Small ribosomal subunit protein mS26 (pet123), Neurospora crassa

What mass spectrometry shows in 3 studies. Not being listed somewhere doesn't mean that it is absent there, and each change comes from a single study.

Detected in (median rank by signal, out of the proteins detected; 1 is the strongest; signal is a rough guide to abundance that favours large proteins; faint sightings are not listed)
cultured cells — rank 1500 of 3200 (2 studies, 1100 to 1900)
mycelium — rank 1700 of 3600 (1 study)
conidia — rank 2100 of 3600 (1 study)